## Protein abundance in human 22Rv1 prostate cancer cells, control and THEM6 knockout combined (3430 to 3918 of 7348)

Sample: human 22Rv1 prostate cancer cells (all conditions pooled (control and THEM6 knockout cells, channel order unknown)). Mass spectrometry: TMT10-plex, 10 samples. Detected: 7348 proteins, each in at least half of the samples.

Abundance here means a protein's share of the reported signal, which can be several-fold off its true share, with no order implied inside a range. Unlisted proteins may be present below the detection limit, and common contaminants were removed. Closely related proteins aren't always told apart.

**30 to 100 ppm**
Gene name,Description
ABCA2,ATP-binding cassette sub-family A member 2
ABHD12,Lysophosphatidylserine lipase ABHD12
ACYP1,Acylphosphatase-1
ADAM10,Disintegrin and metalloproteinase domain-containing protein 10
AGPAT5,1-acyl-sn-glycerol-3-phosphate acyltransferase epsilon
AK3,"GTP:AMP phosphotransferase AK3, mitochondrial"
AKAP11,A-kinase anchor protein 11
ALG1,Chitobiosyldiphosphodolichol beta-mannosyltransferase
ALG10/ALG10B,"Dol-P-Glc:Glc(2)Man(9)GlcNAc(2)-PP-Dol alpha-1,2-glucosyltransferase"
ANKRD52,Serine/threonine-protein phosphatase 6 regulatory ankyrin repeat subunit C
ANKS1A,Ankyrin repeat and SAM domain-containing protein 1A
AP4E1,AP-4 complex subunit epsilon-1
APPL2,DCC-interacting protein 13-beta
ARHGAP6,Rho GTPase-activating protein 6
ARHGEF2,Rho guanine nucleotide exchange factor 2
ARID4A,AT-rich interactive domain-containing protein 4A
ARL2BP,ADP-ribosylation factor-like protein 2-binding protein
ARL3,ADP-ribosylation factor-like protein 3
ASPSCR1,Tether containing UBX domain for GLUT4
ATAD3A,ATPase family AAA domain-containing protein 3A
ATL2,Atlastin-2
ATOX1,Copper transport protein ATOX1
ATP5MK,"ATP synthase F(0) complex subunit k, mitochondrial"
ATPAF2,ATP synthase mitochondrial F1 complex assembly factor 2
B3GAT3,Galactosylgalactosylxylosylprotein 3-beta-glucuronosyltransferase 3
BCAP29,B-cell receptor-associated protein 29
BCL9,B-cell CLL/lymphoma 9 protein
BLTP3A,Bridge-like lipid transfer protein family member 3A
BLTP3B,Bridge-like lipid transfer protein family member 3B
BRK1,Protein BRICK1
C1orf122,Uncharacterized protein C1orf122
C2CD2L,Phospholipid transfer protein C2CD2L
C8orf33,UPF0488 protein C8orf33
CAST,Calpastatin
CBR4,3-oxoacyl-[acyl-carrier-protein] reductase
CC2D1B,Coiled-coil and C2 domain-containing protein 1B
CCDC91,Coiled-coil domain-containing protein 91
CDC23,Cell division cycle protein 23 homolog
CDC37L1,Hsp90 co-chaperone Cdc37-like 1
CDK7,Cyclin-dependent kinase 7
CEP192,Centrosomal protein of 192 kDa
CHAF1B,Chromatin assembly factor 1 subunit B
CHEK1,Serine/threonine-protein kinase Chk1
CHMP6,Charged multivesicular body protein 6
CHPF2,Chondroitin sulfate glucuronyltransferase
CHTF18,Chromosome transmission fidelity protein 18 homolog
CIAO2B,Cytosolic iron-sulfur assembly component 2B
CLDN3,Claudin-3
CLMN,Calmin
CNOT4,CCR4-NOT transcription complex subunit 4
COG6,Conserved oligomeric Golgi complex subunit 6
COQ9,"Ubiquinone biosynthesis protein COQ9, mitochondrial"
COX15,Heme A synthase COX15
CREBBP,CREB-binding protein
CROT,Peroxisomal carnitine O-octanoyltransferase
CRYZ,Quinone oxidoreductase
CSRP1,Cysteine and glycine-rich protein 1
CST3,Cystatin-C
CUSTOS,Protein CUSTOS
CUTA,Protein CutA
DAXX,Death domain-associated protein 6
DCAF1,DDB1- and CUL4-associated factor 1
DCP2,m7GpppN-mRNA hydrolase
DCUN1D1,DCN1-like protein 1
DHX33,ATP-dependent RNA helicase DHX33
DHX37,Probable ATP-dependent RNA helicase DHX37
DNAJB2,DnaJ homolog subfamily B member 2
DPF2,Zinc finger protein ubi-d4
DUSP23,Dual specificity protein phosphatase 23
DYRK1A,Dual specificity tyrosine-phosphorylation-regulated kinase 1A
ECD,Protein ecdysoneless homolog
EIF4ENIF1,Eukaryotic translation initiation factor 4E transporter
EMSY,BRCA2-interacting transcriptional repressor EMSY
ENDOD1,Endonuclease domain-containing 1 protein
ERBB2,Receptor tyrosine-protein kinase erbB-2
ERI3,ERI1 exoribonuclease 3
EYA3,Protein phosphatase EYA3
FADS2,Acyl-CoA 6-desaturase
FAM133B/FAM133A,Protein FAM133B
FAM177A1,Protein FAM177A1
FAM20B,Glycosaminoglycan xylosylkinase
FDXR,"NADPH:adrenodoxin oxidoreductase, mitochondrial"
FKBPL,FK506-binding protein-like
FLYWCH2,FLYWCH family member 2
FTH1,Ferritin heavy chain
FUNDC2,FUN14 domain-containing protein 2
GALNS,N-acetylgalactosamine-6-sulfatase
GATC,"Glutamyl-tRNA(Gln) amidotransferase subunit C, mitochondrial"
GCLM,Glutamate--cysteine ligase regulatory subunit
GIT1,ARF GTPase-activating protein GIT1
GNAQ,Guanine nucleotide-binding protein G(q) subunit alpha
GRAMD4,GRAM domain-containing protein 4
GRN,Progranulin
GYG1,Glycogenin-1
HELZ,Probable helicase with zinc finger domain
HIRA,Protein HIRA
ILK,Scaffold protein ILK
IMPA2,Inositol monophosphatase 2
INSR,Insulin receptor
INTS10,Integrator complex subunit 10
INTS11,Integrator complex subunit 11
INTS8,Integrator complex subunit 8
ITPKC,Inositol-trisphosphate 3-kinase C
IVNS1ABP,Influenza virus NS1A-binding protein
JAGN1,Protein jagunal homolog 1
JUNB,Transcription factor JunB
KAT6A,Histone acetyltransferase KAT6A
KDM6A,Lysine-specific demethylase 6A
KIF22,Kinesin-like protein KIF22
KPNA3,Importin subunit alpha-4
LAGE3,EKC/KEOPS complex subunit LAGE3
LCOR,Ligand-dependent corepressor
LENG9,Leukocyte receptor cluster member 9
LGALS8,Galectin-8
LIMD1,LIM domain-containing protein 1
LPCAT3,Lysophospholipid acyltransferase 5
LYRM2,LYR motif-containing protein 2
MAN1A2,"Mannosyl-oligosaccharide 1,2-alpha-mannosidase IB"
MAP3K4,Mitogen-activated protein kinase kinase kinase 4
MAP7D1,MAP7 domain-containing protein 1
MAPK8,Mitogen-activated protein kinase 8
MARS2,"Methionine--tRNA ligase, mitochondrial"
MASTL,Serine/threonine-protein kinase greatwall
MCRIP2,MAPK regulated corepressor interacting protein 2
MEA1,Male-enhanced antigen 1
MED16,Mediator of RNA polymerase II transcription subunit 16
MEF2D,Myocyte-specific enhancer factor 2D
MFF,Mitochondrial fission factor
MMS22L,Protein MMS22-like
MOCS3,Adenylyltransferase and sulfurtransferase MOCS3
MRM1,"rRNA methyltransferase 1, mitochondrial"
MRPS12,Small ribosomal subunit protein uS12m
MSI2,RNA-binding protein Musashi homolog 2
MTMR12,Myotubularin-related protein 12
MYCBP2,E3 ubiquitin-protein ligase MYCBP2
MYG1,MYG1 exonuclease
NABP2,SOSS complex subunit B1
NCK1,SH2/SH3 adapter protein NCK1
NDUFA11,NADH dehydrogenase [ubiquinone] 1 alpha subcomplex subunit 11
NDUFA5,NADH dehydrogenase [ubiquinone] 1 alpha subcomplex subunit 5
NDUFB11,"NADH dehydrogenase [ubiquinone] 1 beta subcomplex subunit 11, mitochondrial"
NEU1,Sialidase-1
NGDN,Neuroguidin
NLRX1,NLR family member X1
NR3C1,Glucocorticoid receptor
NRBP1,Nuclear receptor-binding protein
NSUN4,5-cytosine rRNA methyltransferase NSUN4
NTMT1,N-terminal Xaa-Pro-Lys N-methyltransferase 1
NUDT3,Diphosphoinositol polyphosphate phosphohydrolase 1
NUP42,Nucleoporin NUP42
ORMDL2/ORMDL3/ORMDL1,ORM1-like protein 2
PALM,Paralemmin-1
PDCL,Phosducin-like protein
PEX11B,Peroxisomal membrane protein 11B
PEX5,Peroxisomal targeting signal 1 receptor
PHACTR2,Phosphatase and actin regulator 2
PIK3R4,Phosphoinositide 3-kinase regulatory subunit 4
PLBD2,Putative phospholipase B-like 2
PLEKHA5,Pleckstrin homology domain-containing family A member 5
POLR2C,DNA-directed RNA polymerase II subunit RPB3
PPP1R37,Protein phosphatase 1 regulatory subunit 37
PRIM2,DNA primase large subunit
PRKRIP1,PRKR-interacting protein 1
PRPSAP2,Phosphoribosyl pyrophosphate synthase-associated protein 2
PSEN1,Presenilin-1
PSMG2,Proteasome assembly chaperone 2
PSTPIP2,Proline-serine-threonine phosphatase-interacting protein 2
PTMS,Parathymosin
PTPN12,Tyrosine-protein phosphatase non-receptor type 12
PTPRK,Receptor-type tyrosine-protein phosphatase kappa
PTRHD1,Putative peptidyl-tRNA hydrolase PTRHD1
PUM2,Pumilio homolog 2
PVR,Poliovirus receptor
PXMP2,Peroxisomal membrane protein 2
QRICH1,Transcriptional regulator QRICH1
QTRT1,Queuine tRNA-ribosyltransferase catalytic subunit 1
RAB19,Ras-related protein Rab-19
RBBP5,Retinoblastoma-binding protein 5
RBSN,Rabenosyn-5
REPIN1,DNA-binding protein REPIN1
RFT1,Man(5)GlcNAc(2)-PP-dolichol translocation protein RFT1
RFX1,MHC class II regulatory factor RFX1
RGS2,Regulator of G-protein signaling 2
RHOF,Rho-related GTP-binding protein RhoF
RHOT1,Mitochondrial Rho GTPase 1
RHPN2,Rhophilin-2
RIOK2,Serine/threonine-protein kinase RIO2
RNF14,E3 ubiquitin-protein ligase RNF14
RNF168,E3 ubiquitin-protein ligase RNF168
RNF31,E3 ubiquitin-protein ligase RNF31
RNGTT,mRNA-capping enzyme
RPP30,Ribonuclease P protein subunit p30
RPS15,Small ribosomal subunit protein uS19
RPS27L,Ribosomal protein eS27-like
RPS6KA4,Ribosomal protein S6 kinase alpha-4
RRAS2,Ras-related protein R-Ras2
RREB1,Ras-responsive element-binding protein 1
SAP130,Histone deacetylase complex subunit SAP130
SAPCD2,Suppressor APC domain-containing protein 2
SAR1B,Small COPII coat GTPase SAR1B
SARG,Specifically androgen-regulated gene protein
SDHAF2,"Succinate dehydrogenase assembly factor 2, mitochondrial"
SGPP1,Sphingosine-1-phosphate phosphatase 1
SGSM3,Small G protein signaling modulator 3
SH3GLB2,Endophilin-B2
SLC25A4,ADP/ATP translocase 1
SLC35A4,SLC35A4 upstream open reading frame protein
SLC43A2,Large neutral amino acids transporter small subunit 4
SMG1,Serine/threonine-protein kinase SMG1
SMOC1,SPARC-related modular calcium-binding protein 1
SMTN,Smoothelin
SMYD5,Protein-lysine N-trimethyltransferase SMYD5
SNRNP40,U5 small nuclear ribonucleoprotein 40 kDa protein
SPAG5,Sperm-associated antigen 5
SPG7,Mitochondrial inner membrane m-AAA protease component paraplegin
SPOUT1,28S rRNA (uridine-N(3))-methyltransferase
SRCAP,Helicase SRCAP
STAP2,Signal-transducing adaptor protein 2
SUDS3,Sin3 histone deacetylase corepressor complex component SDS3
SYPL1,Synaptophysin-like protein 1
SYTL2,Synaptotagmin-like protein 2
TAF1,Transcription initiation factor TFIID subunit 1
TAMM41,"Phosphatidate cytidylyltransferase, mitochondrial"
TBC1D13,TBC1 domain family member 13
TCEA3,Transcription elongation factor A protein 3
TCEAL4,Transcription elongation factor A protein-like 4
TDG,G/T mismatch-specific thymine DNA glycosylase
TEAD3,Transcriptional enhancer factor TEF-5
TGS1,Trimethylguanosine synthase
THNSL1,Threonine synthase-like 1
TIGAR,"Fructose-2,6-bisphosphatase TIGAR"
TJAP1,Tight junction-associated protein 1
TLE1,Transducin-like enhancer protein 1
TLK2,Serine/threonine-protein kinase tousled-like 2
TMCC1,Transmembrane and coiled-coil domains protein 1
TOE1,Target of EGR1 protein 1
TOM1L2,TOM1-like protein 2
TOR1B,Torsin-1B
TP53RK,EKC/KEOPS complex subunit TP53RK
TRABD,TraB domain-containing protein
TRIM24,Transcription intermediary factor 1-alpha
TRIM26,Tripartite motif-containing protein 26
TRIM56,E3 ubiquitin-protein ligase TRIM56
TRMT61B,"tRNA (adenine(58)-N(1))-methyltransferase, mitochondrial"
TRPS1,Zinc finger transcription factor Trps1
TSC22D4,TSC22 domain family protein 4
TUBGCP6,Gamma-tubulin complex component 6
UBE2G2,Ubiquitin-conjugating enzyme E2 G2
UBXN6,UBX domain-containing protein 6
UCKL1,Uridine-cytidine kinase-like 1
UFSP2,Ufm1-specific protease 2
ULK1,Serine/threonine-protein kinase ULK1
ULK3,Serine/threonine-protein kinase ULK3
USP13,Ubiquitin carboxyl-terminal hydrolase 13
VAMP7,Vesicle-associated membrane protein 7
VASP,Vasodilator-stimulated phosphoprotein
VAT1,Synaptic vesicle membrane protein VAT-1 homolog
VAV2,Guanine nucleotide exchange factor VAV2
VIPAS39,Spermatogenesis-defective protein 39 homolog
VPS26B,Vacuolar protein sorting-associated protein 26B
VPS37A,Vacuolar protein sorting-associated protein 37A
VRK3,Serine/threonine-protein kinase VRK3
WAC,WW domain-containing adapter protein with coiled-coil
WBP4,WW domain-binding protein 4
WDR26,WD repeat-containing protein 26
WDR35,WD repeat-containing protein 35
WDR70,WD repeat-containing protein 70
WDR74,WD repeat-containing protein 74
WWC1,Protein KIBRA
WWP1,NEDD4-like E3 ubiquitin-protein ligase WWP1
YEATS4,YEATS domain-containing protein 4
ZBTB11,Zinc finger and BTB domain-containing protein 11
ZFP91,E3 ubiquitin-protein ligase ZFP91
ZMYM2,Zinc finger MYM-type protein 2
ZNF148,Zinc finger protein 148
ZNF609,Zinc finger protein 609
ZNF706,Zinc finger protein 706
ZNG1A/ZNG1B,Zinc-regulated GTPase metalloprotein activator 1A

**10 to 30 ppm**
Symbol,Protein name
ABCB8,Mitochondrial potassium channel ATP-binding subunit
ABHD14B,Putative protein-lysine deacylase ABHD14B
ACAD10,Acyl-CoA dehydrogenase family member 10
ACIN1,Apoptotic chromatin condensation inducer in the nucleus
AIDA,"Axin interactor, dorsalization-associated protein"
ALG2,"Alpha-1,3/1,6-mannosyltransferase ALG2"
ANAPC2,Anaphase-promoting complex subunit 2
ANKRD40,Ankyrin repeat domain-containing protein 40
ANKZF1,tRNA endonuclease ANKZF1
AP4M1,AP-4 complex subunit mu-1
ATAD2B,ATPase family AAA domain-containing protein 2B
ATP13A3,Polyamine-transporting ATPase 13A3
ATXN7L3B,Ataxin-7-like protein 3B
AURKB,Aurora kinase B
BCAR1,Breast cancer anti-estrogen resistance protein 1
BCORL1,BCL-6 corepressor-like protein 1
BORCS5,BLOC-1-related complex subunit 5
BRD2,Bromodomain-containing protein 2
BRIP1,Fanconi anemia group J protein
C12orf57,Protein C10
C2orf49,Ashwin
C6orf47,Uncharacterized protein C6orf47
CA8,Carbonic anhydrase-related protein
CAAP1,Caspase activity and apoptosis inhibitor 1
CABIN1,Calcineurin-binding protein cabin-1
CAMKK2,Calcium/calmodulin-dependent protein kinase kinase 2
CAMSAP2,Calmodulin-regulated spectrin-associated protein 2
CBR3,Carbonyl reductase [NADPH] 3
CENPE,Centromere-associated protein E
CETN3,Centrin-3
CHKA,Choline kinase alpha
CKAP2,Cytoskeleton-associated protein 2
CLCN2,Chloride channel protein 2
CLGN,Calmegin
CMTM4,CKLF-like MARVEL transmembrane domain-containing protein 4
COG5,Conserved oligomeric Golgi complex subunit 5
COQ6,"Ubiquinone biosynthesis monooxygenase COQ6, mitochondrial"
COX7A2L,"Cytochrome c oxidase subunit 7A2-like, mitochondrial"
CSNK1D,Casein kinase I isoform delta
CSNK2B,Casein kinase II subunit beta
DCP1B,mRNA-decapping enzyme 1B
DDX39B,Spliceosome RNA helicase DDX39B
DGCR8,Microprocessor complex subunit DGCR8
DHX32,Putative pre-mRNA-splicing factor ATP-dependent RNA helicase DHX32
DIP2C,Disco-interacting protein 2 homolog C
DNAJA3,"DnaJ homolog subfamily A member 3, mitochondrial"
DNTTIP1,Deoxynucleotidyltransferase terminal-interacting protein 1
DOHH,Deoxyhypusine hydroxylase
DUS2,tRNA-dihydrouridine(20) synthase [NAD(P)+]-like
DYM,Dymeclin
ECT2,Protein ECT2
EFNA1,Ephrin-A1
EPB41L4A,Band 4.1-like protein 4A
EPB41L4B,Band 4.1-like protein 4B
EXOSC4,Exosome complex component RRP41
EXT2,Exostosin-2
FAM111B,Serine protease FAM111B
FBXL18,F-box/LRR-repeat protein 18
FBXO30,F-box only protein 30
FBXO9,F-box only protein 9
FBXW9,F-box/WD repeat-containing protein 9
FCSK,L-fucose kinase
FHIP1B,FHF complex subunit HOOK-interacting protein 1B
FIGNL1,Fidgetin-like protein 1
FOXK2,Forkhead box protein K2
GANAB,Neutral alpha-glucosidase AB
GATA2,Endothelial transcription factor GATA-2
GEMIN2,Gem-associated protein 2
GEMIN6,Gem-associated protein 6
GFM2,"Ribosome-releasing factor 2, mitochondrial"
GOLPH3L,Golgi phosphoprotein 3-like
GPX4,Phospholipid hydroperoxide glutathione peroxidase GPX4
GRPEL2,"GrpE protein homolog 2, mitochondrial"
GSTA4,Glutathione S-transferase A4
GTSE1,G2 and S phase-expressed protein 1
H6PD,GDH/6PGL endoplasmic bifunctional protein
HACL1,2-hydroxyacyl-CoA lyase 1
HAUS5,HAUS augmin-like complex subunit 5
HDGFL3,Hepatoma-derived growth factor-related protein 3
HMG20A,High mobility group protein 20A
IFT25,Intraflagellar transport protein 25 homolog
IFT27,Intraflagellar transport protein 27 homolog
IKBKB,Inhibitor of nuclear factor kappa-B kinase subunit beta
ILF3,Interleukin enhancer-binding factor 3
IMP3,U3 small nucleolar ribonucleoprotein protein IMP3
INTS14,Integrator complex subunit 14
ITGA3,Integrin alpha-3
ITPRID2,Protein ITPRID2
LAMP1,Lysosome-associated membrane glycoprotein 1
LIN7C,Protein lin-7 homolog C
LRATD2,Protein LRATD2
LSM8,U6 snRNA-associated Sm-like protein LSm8
MAPKAPK2,MAP kinase-activated protein kinase 2
MB,Myoglobin
MISP3,Uncharacterized protein MISP3
MPG,DNA-3-methyladenine glycosylase
MPP7,MAGUK p55 subfamily member 7
MRM2,"rRNA methyltransferase 2, mitochondrial"
MRPS24,Small ribosomal subunit protein uS3m
MRS2,"Magnesium transporter MRS2 homolog, mitochondrial"
MSMO1,Methylsterol monooxygenase 1
MSRB2,"Methionine-R-sulfoxide reductase B2, mitochondrial"
MT-ND5,NADH-ubiquinone oxidoreductase chain 5
MTFR1L,Mitochondrial fission regulator 1-like
MTHFS,5-formyltetrahydrofolate cyclo-ligase
MTMR1,Phosphatidylinositol-3-phosphate phosphatase MTMR1
MUC13,Mucin-13
NAGLU,Alpha-N-acetylglucosaminidase
NCS1,Neuronal calcium sensor 1
NEPRO,Nucleolus and neural progenitor protein
NFATC2IP,NFATC2-interacting protein
NFRKB,Nuclear factor related to kappa-B-binding protein
NMT1,Glycylpeptide N-tetradecanoyltransferase 1
NSA2,Ribosome biogenesis protein NSA2 homolog
NSMCE1,Non-structural maintenance of chromosomes element 1 homolog
NTHL1,Endonuclease III-like protein 1
NUMB,Protein numb homolog
OCRL,Inositol polyphosphate 5-phosphatase OCRL
OSBPL3,Oxysterol-binding protein-related protein 3
PAN2,PAN2-PAN3 deadenylation complex catalytic subunit PAN2
PBXIP1,Pre-B-cell leukemia transcription factor-interacting protein 1
PCSK1N,ProSAAS
PDE5A,"cGMP-specific 3',5'-cyclic phosphodiesterase"
PDXP,Chronophin
PHKA1,"Phosphorylase b kinase regulatory subunit alpha, skeletal muscle isoform"
PIH1D1,PIH1 domain-containing protein 1
PKP2,Plakophilin-2
PLTP,Phospholipid transfer protein
POLG,DNA polymerase subunit gamma-1
PPP1R12B,Protein phosphatase 1 regulatory subunit 12B
PPP1R13B,Apoptosis-stimulating of p53 protein 1
PPP1R18,Phostensin
PPP2CB,Serine/threonine-protein phosphatase 2A catalytic subunit beta isoform
PTPN9,Tyrosine-protein phosphatase non-receptor type 9
PUS10,tRNA pseudouridine synthase Pus10
QPCTL,Glutaminyl-peptide cyclotransferase-like protein
RAB17,Ras-related protein Rab-17
RAB4A,Ras-related protein Rab-4A
RAD51AP1,RAD51-associated protein 1
RALGAPB,Ral GTPase-activating protein subunit beta
RALGPS2,Ras-specific guanine nucleotide-releasing factor RalGPS2
RDH14,Retinol dehydrogenase 14
RENBP,N-acylglucosamine 2-epimerase
RER1,Protein RER1
REXO5,RNA exonuclease 5
RGL2,Ral guanine nucleotide dissociation stimulator-like 2
RIDA,2-iminobutanoate/2-iminopropanoate deaminase
RIPOR1,Rho family-interacting cell polarization regulator 1
RNASEL,2-5A-dependent ribonuclease
RNF169,E3 ubiquitin-protein ligase RNF169
RTF2,Replication termination factor 2
S100A1,Protein S100-A1
SAP30BP,SAP30-binding protein
SCAF4,SR-related and CTD-associated factor 4
SCAMP2,Secretory carrier-associated membrane protein 2
SCAMP4,Secretory carrier-associated membrane protein 4
SECISBP2,Selenocysteine insertion sequence-binding protein 2
SH3BP5L,SH3 domain-binding protein 5-like
SIPA1L1,Signal-induced proliferation-associated 1-like protein 1
SIRT1,NAD-dependent protein deacetylase sirtuin-1
SLC12A9,Solute carrier family 12 member 9
SLC30A1,Proton-coupled zinc antiporter SLC30A1
SLC67A1,Solute carrier family 67 member A1
SLX9,Ribosome biogenesis protein SLX9 homolog
SMG6,Telomerase-binding protein EST1A
SMPDL3A,Cyclic GMP-AMP phosphodiesterase SMPDL3A
SPAG7,Sperm-associated antigen 7
SRP9,Signal recognition particle 9 kDa protein
STX7,Syntaxin-7
SUCLG1,"Succinate--CoA ligase [ADP/GDP-forming] subunit alpha, mitochondrial"
SYF2,Pre-mRNA-splicing factor SYF2
SYNJ2BP,Synaptojanin-2-binding protein
SYTL1,Synaptotagmin-like protein 1
TAB1,TGF-beta-activated kinase 1 and MAP3K7-binding protein 1
TARBP1,tRNA (guanosine(18)-2'-O)-methyltransferase TARBP1
TBC1D5,TBC1 domain family member 5
TBC1D9,TBC1 domain family member 9
TBCEL,Tubulin-specific chaperone cofactor E-like protein
TBPL1,TATA box-binding protein-like 1
TDRD3,Tudor domain-containing protein 3
TENT4B,Terminal nucleotidyltransferase 4B
TFB1M,"Dimethyladenosine transferase 1, mitochondrial"
TIMM29,Mitochondrial import inner membrane translocase subunit Tim29
TIPIN,TIMELESS-interacting protein
TMEM102,Transmembrane protein 102
TMEM161A,Transmembrane protein 161A
TMEM167A,Protein kish-A
TMEM41B,Transmembrane protein 41B
TRAPPC12,Trafficking protein particle complex subunit 12
TRIP4,Activating signal cointegrator 1
TRMT11,tRNA (guanine(10)-N(2))-methyltransferase TRMT11
TRUB2,"Pseudouridylate synthase TRUB2, mitochondrial"
TTC5,Tetratricopeptide repeat protein 5
TUBGCP4,Gamma-tubulin complex component 4
UBAC2,Ubiquitin-associated domain-containing protein 2
UBAP1,Ubiquitin-associated protein 1
UBR2,E3 ubiquitin-protein ligase UBR2
UQCRH/UQCRHL,"Cytochrome b-c1 complex subunit 6, mitochondrial"
UROD,Uroporphyrinogen decarboxylase
USE1,Vesicle transport protein USE1
UTP3,Something about silencing protein 10
VPS13D,Intermembrane lipid transfer protein VPS13D
VPS41,Vacuolar protein sorting-associated protein 41 homolog
WASF2,Actin-binding protein WASF2
WDR77,Methylosome protein WDR77
YIPF4,Protein YIPF4
ZC2HC1A,Zinc finger C2HC domain-containing protein 1A
ZNF611,Zinc finger protein 611
ZNF800,Zinc finger protein 800
ZNHIT1,Zinc finger HIT domain-containing protein 1
ZWINT,Outer kinetochore KNL1 complex subunit ZWINT